**LRMDA – Leucine-rich melanocyte differentiation-associated protein, Homo sapiens**

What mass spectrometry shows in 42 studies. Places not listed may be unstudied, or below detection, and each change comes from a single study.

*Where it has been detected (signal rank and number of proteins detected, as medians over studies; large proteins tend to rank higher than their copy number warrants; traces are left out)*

vertebra bone marrow [rank 1200 of 5400 (1 study)]
blood platelets [rank 1100 of 4100 (1 study)]
pelvis bone marrow [rank 1700 of 5500 (1 study)]
adrenal gland [rank 1900 of 6300 (1 study)]
heart [rank 1600 of 4200 (1 study)]
neutrophils [rank 1600 of 3800 (2 studies, 1500 to 1600)]
microglia [rank 2400 of 7200 (1 study)]
iPSC-derived macrophages [rank 2400 of 7200 (2 studies, 2300 to 2400)]
skin mast cells [rank 1500 of 2900 (1 study)]
skin-derived mast cells [rank 2000 of 4100 (1 study)]
pancreatic cancer cells [rank 2600 of 6300 (1 study)]
vertebra [rank 2500 of 5700 (1 study)]
NB4 cells [rank 2100 of 3800 (1 study)]
leukemic stem/progenitor cells [rank 3100 of 7800 (1 study)]
adipose tissue mast cells [rank 1900 of 3000 (1 study)]
ML-2 cells [rank 2900 of 5800 (1 study)]
monocyte-derived macrophages [rank 3100 of 5700 (3 studies, 3000 to 3200)]
AML cells [rank 3400 of 6600 (1 study)]
peripheral blood mononuclear cells [rank 3400 of 6500 (2 studies, 2600 to 4300)]
pelvis [rank 3200 of 5400 (1 study)]
U937 cells [rank 2800 of 4400 (1 study)]
mobilized peripheral blood CD34+ cells [rank 4000 of 8300 (1 study)]
peripheral blood AML blasts [rank 3300 of 5500 (1 study)]
skull bone marrow [rank 3000 of 4300 (1 study)]
NCI-H660 cells [rank 4500 of 9500 (1 study)]
Mono-Mac-6 cells [rank 3600 of 6000 (1 study)]
peripheral blood leukemia cells [rank 3700 of 5600 (2 studies, 3600 to 3700)]
kidney tubules [rank 3500 of 5000 (1 study)]
A549 cells [rank 4400 of 7500 (1 study)]
SK-MEL-2 cells [rank 4300 of 6600 (1 study)]
melanoma cells [rank 5000 of 7400 (1 study)]
CD34+ hematopoietic stem/progenitor cells [rank 4900 of 7000 (1 study)]
HUVEC [rank 5800 of 8500 (1 study)]
kidney endothelial cells [rank 5900 of 8500 (1 study)]
SK-MEL-28 cells [rank 7000 of 11000 (1 study)]
1321N1 cells [rank 7600 of 11000 (1 study)]

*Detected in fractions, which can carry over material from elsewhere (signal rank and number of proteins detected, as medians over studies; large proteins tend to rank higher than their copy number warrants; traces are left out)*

ARPE-19 cells, extracellular vesicles [rank 210 of 1700 (1 study)]

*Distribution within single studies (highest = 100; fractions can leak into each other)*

MM1 cells 100, ML-2 cells 81, Mono-Mac-6 cells 48, MM6 cells 29, down to OCI-AML2 cells 9
SK-MEL-1 cells 100, G-361 cells 28, SH-4 cells 19, SK-MEL-3 cells 13, down to A375 cells 9

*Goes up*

long-term estrogen deprivation vs parental regular medium — human MCF7 breast cancer cells — 1.7× (n=3)
100 nM crenolanib vs DMSO control — human MOLM-14 acute myeloid leukemia cells — 1.5× (n=3)
crenolanib plus HPI-1 combination vs DMSO control — human MOLM-14 acute myeloid leukemia cells — 1.3× (n=3)

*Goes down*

diclofenac vs DMSO vehicle — human HepG2 hepatoma cells — 2.1× (n=3)
PRMT6 knockout vs none, both in JMJD5 knockout cells — human HepG2 cells — 1.6× (n=3)
iPSC 201B7 vs parental dermal fibroblasts — human induced pluripotent stem cells 201B7 vs human dermal fibroblasts HDF1388 in culture — quantified only in Fibroblasts (n=3)
M1 polarization (LPS + IFN-gamma) vs M2 polarization (IL-4 + IL-13) — in vitro polarized macrophages derived from blood monocytes of healthy donors — 3.4× (n=3)

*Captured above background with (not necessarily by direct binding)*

StcE E447D pull-down vs unenriched lysate — StcE E447D mucin pull-downs from human Capan-2 pancreatic cancer cell lysate vs human Capan-2 pancreatic cancer cell lysate — 22× (n=3)
BirA-KINDLIN3 vs wild type, both with biotin — streptavidin pull-downs from human NB4 promyelocytic leukemia cells differentiated with ATRA for 7 days — 15× (n=3)
3D spheres enriched for cancer stem cells vs adherent 2D culture — primary high-grade serous ovarian cancer cells derived from patient ascites and cultured ex vivo — 3.9× (n=10)

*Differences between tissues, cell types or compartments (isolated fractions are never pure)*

late vs early endosomes, infected without amphotericin B — Homo sapiens A549 cells — 4.2× higher (n=3)
FOXJ1-positive vs FOXJ1-negative epithelium — laser-microdissected epithelial cells from human fallopian tube lesions and high-grade serous carcinoma — 1.6× lower (n=25)